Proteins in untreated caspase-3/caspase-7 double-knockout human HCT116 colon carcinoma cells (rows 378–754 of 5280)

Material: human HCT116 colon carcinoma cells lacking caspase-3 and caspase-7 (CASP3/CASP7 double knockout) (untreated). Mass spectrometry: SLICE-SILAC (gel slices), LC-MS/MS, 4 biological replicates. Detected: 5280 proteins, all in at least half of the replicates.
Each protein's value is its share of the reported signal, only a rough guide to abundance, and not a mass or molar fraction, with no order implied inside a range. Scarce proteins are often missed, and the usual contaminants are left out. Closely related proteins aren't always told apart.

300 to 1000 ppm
- ABHD10
- ACTB
- ACTR3
- AHSA1
- AKAP12
- AKR1A1
- ALDH18A1
- ALDH7A1
- ALDOC
- ALYREF
- ANXA11
- AP2B1
- ARCN1
- ARF1/ARF3
- ARF5
- ARHGDIA
- ATP2A2
- ATP5PD
- ATP5PO
- BSG
- BZW2
- CACYBP
- CAPN2
- CAPNS1
- CAPRIN1
- CAV1
- CBX3
- CCAR2
- CDK1
- CHD4
- CKAP4
- CNDP2
- COPB2
- COPG1
- COTL1
- CRABP2
- CSNK2A1/CSNK2A3
- CTPS1
- CTTN
- CYB5B
- DDOST
- DDX1
- DDX17
- DDX46
- DDX6
- DLAT
- DLD
- DNAJA1
- DNAJB1
- DSTN
- EEF1B2
- EIF2S1
- EIF2S2
- EIF3D
- EIF3F
- EIF3I
- EIF4B
- EIF5B
- ELAVL1
- EPCAM
- FARSB
- FBL
- FXR1
- GFPT1
- GLO1
- GLUD1/GLUD2
- GMPS
- GNAI2
- HARS1
- HDLBP
- HMGCS1
- HNRNPAB
- HNRNPF
- HP1BP3
- HSD17B4
- ISYNA1
- LARS1
- LASP1
- LONP1
- LTA4H
- MACROH2A1
- MAGEB2
- MAT2A
- MCM2
- MCM4
- MCM5
- MSN
- MT-CO2
- MYH14
- MYO1C
- NAA15
- NAP1L1
- NAP1L4
- NASP
- NME1
- NOLC1
- NOP2
- NOP56
- NOP58
- NSF
- NSUN2
- NUMA1
- NUP93
- PABPC4
- PLIN3
- PRDX5
- PREP
- PRMT5
- PRPF19
- PSMA1
- PSMA6
- PSMB1
- PSMB5
- PSMC1
- PSMC4
- PSMC6
- PSMD1
- PSMD12
- PSMD13
- PSMD6
- PSME1
- RAB6A
- RAD23B
- RANBP2
- RANGAP1
- RCC1
- RCN1
- RNH1
- RPA1
- RPL14
- RPL17
- RPL21
- RPL22
- RPL22L1
- RPL32
- RPL34
- RPL38
- RPL9
- RPS23
- RPS24
- RPS27
- RSL1D1
- SAFB
- SARS1
- SDHA
- SEPTIN7
- SF3B2
- SKP1
- SLC25A6
- SNRNP70
- SRP14
- SRSF2
- SRSF3
- SRSF7
- STMN1
- TALDO1
- TMPO
- TPM3
- TPR
- TPT1
- TUBA1A/TUBA3E
- UBE2N/UBE2NL
- UGDH
- UPF1
- UQCRC2
- YBX1
- YWHAG
- YWHAH

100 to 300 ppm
- ACACA
- ACAT1
- ACIN1
- ACOT7
- ACTR2
- ADAR
- ADH5
- AFG3L2
- AGPS
- AIMP1
- ALDH2
- ANP32E
- ANXA4
- APEH
- API5
- APRT
- ARPC2
- ARPC4
- ASNS
- ATP5F1C
- ATP5PB
- ATP6V1A
- BUB3
- BZW1
- CALU
- CAPZA1
- CAPZB
- CARS1
- CAVIN1
- CDC37
- CDC42
- CKAP5
- CLUH
- COPS4
- CORO1C
- COX4I1
- CS
- CTNNB1
- CTNND1
- CUL4B
- CYB5R3
- CYCS
- CYRIB
- DDT/DDTL
- DDX18
- DDX19A
- DDX42
- DDX47
- DHX30
- DKC1
- DNAJA2
- DNAJC11
- DNM1L
- DNMT1
- DPP3
- EIF3G
- EIF3M
- EIF4G2
- EIF4H
- EIF5
- EIF6
- ERH
- ERO1A
- ERP29
- ESYT1
- ETF1
- ETFA
- ETFB
- FARSA
- FBXO2
- FDPS
- FEN1
- FH
- FLNC
- GEMIN5
- GNB1
- GNL3
- GSN
- GSPT1
- GSR
- GSTO1
- GTF2I
- GTPBP4
- H2BC13/H2BC14/H2BC15/…
- HADHB
- HDGF
- HEATR1
- HMGB2
- HNRNPA0
- HNRNPDL
- HNRNPH3
- HSD17B10
- HSP90AB4P
- IDE
- IDH3A
- IPO7
- ITGB1
- ITGB4
- KHDRBS1
- KTN1
- LAMB1
- LAP3
- LETM1
- LRRC47
- LUC7L2
- MACF1
- MALT1
- MAPRE1
- MARS1
- METAP2
- MTDH
- MTHFD1L
- MVP
- MYBBP1A
- MYO6
- NAMPT
- NAT10
- NDUFS1
- NUP155
- PAFAH1B2
- PAK2
- PAPSS1
- PDCD11
- PDP1
- PFKL
- PFKM
- PGAM5
- PGM1
- PGM2
- PLS3
- POR
- PPAT
- PPID
- PPM1G
- PRDX4
- PSAP
- PSMA3
- PSMA4
- PSMB2
- PSMB6
- PSMC3
- PSMC5
- PSMD8
- PSME2
- PSME3
- PYCR1
- PYGB
- RAB10
- RAB14
- RAB2A
- RAB5C
- RAC1
- RANBP1
- RBM14
- RBM39
- RBM8A
- RHOA
- RO60
- ROCK2
- RPL10
- RPL29
- RPL36
- RRM1
- RTCB
- RTN4
- S100A11
- SARNP
- SEPTIN11
- SEPTIN2
- SF3A1
- SF3A3
- SFXN1
- SMARCA5
- SMARCC1
- SMC1A
- SNRPD1
- SNRPE
- SNRPN/SNRPB
- SORD
- SRP68
- SRP72
- SRRM2
- SRRT
- SRSF9
- SSBP1
- STOML2
- TARDBP
- TBCA
- TGM2
- THRAP3
- TMED10
- TNPO1
- TOMM70
- TPD52L2
- TRA2B
- TRIM25
- TTLL12
- TUBA4A
- TUBB3
- UBAP2L
- UBE2L3/UBE2L5
- UGGT1
- USO1
- USP7
- VAT1
- VDAC3
- WDR12
- WDR74
- XRN2